# Nrcam Neuronal cell adhesion molecule, Rattus norvegicus [P97686]

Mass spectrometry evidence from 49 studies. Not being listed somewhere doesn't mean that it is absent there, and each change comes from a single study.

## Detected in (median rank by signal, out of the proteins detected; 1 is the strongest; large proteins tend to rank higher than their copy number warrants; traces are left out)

cerebrospinal fluid  no. 35 of 730 (2 studies, 23 to 47)
visual cortex  no. 100 of 1900 (1 study)
frontal cortex  no. 360 of 5800 (2 studies, 330 to 390)
hippocampus  no. 340 of 4400 (9 studies, middle half 290 to 420)
medial amygdala  no. 360 of 4500 (1 study)
medial prefrontal cortex  no. 500 of 4500 (1 study)
cerebral cortex  no. 530 of 3900 (1 study)
lateral septum  no. 560 of 3800 (1 study)
brain  no. 610 of 2800 (7 studies, 350 to 1700)
cortical neurons  no. 940 of 4700 (1 study)
neurointermediate lobe of pituitary  no. 1200 of 7400 (2 studies, 1000 to 1400)
nucleus accumbens  no. 1100 of 5900 (2 studies)
spinal dorsal horn  no. 710 of 1700 (1 study)
spinal cord  no. 1700 of 5500 (4 studies, 890 to 2500)
trigeminal ganglion  no. 2400 of 4800 (1 study)
cerebellum molecular layer  no. 2800 of 5100 (1 study)
prostate  no. 2400 of 3900 (1 study)
PC12 cells  no. 2700 of 3900 (1 study)
NR8383 cells  no. 4100 of 6000 (1 study)
INS-1E cells  no. 6500 of 10000 (1 study)

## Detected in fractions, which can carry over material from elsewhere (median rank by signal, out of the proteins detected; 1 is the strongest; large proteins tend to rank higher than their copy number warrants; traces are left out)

cortical neurons, cell surface  no. 42 of 830 (1 study)
prefrontal cortex, cytosol  no. 71 of 1200 (2 studies, 70 to 72)
prefrontal cortex, synaptosol  no. 77 of 850 (1 study)
hippocampus, synaptoneurosomes  no. 180 of 3800 (1 study)
prefrontal cortex, non-synaptic mitochondria  no. 120 of 960 (1 study)
frontal cortex, synaptosomes  no. 390 of 6700 (1 study)
prefrontal cortex, synaptosomes  no. 260 of 1800 (1 study)
cultured neurons, membranes  no. 350 of 2300 (1 study)
cultured neuronal cells, culture medium  no. 390 of 2900 (1 study)
striatum, membranes  no. 630 of 2400 (1 study)
brain, synaptic vesicles  no. 650 of 2300 (2 studies, 380 to 910)

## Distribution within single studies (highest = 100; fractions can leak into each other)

brain 100

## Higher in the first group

hippocampus of 8.5-month-old male rats | NHE6 knockout vs wild type | 1.5-fold (n=7)

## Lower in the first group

rat alveolar macrophage NR8383 cells | iE-DAP with CDX vs iE-DAP alone | 1.7-fold (n=4)

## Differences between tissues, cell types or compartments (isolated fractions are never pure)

Rattus norvegicus | brain vs liver | quantified only in brain (n=3)
Rattus norvegicus INS-1E cells | nucleus vs total lysate | 3.1-fold higher (n=3)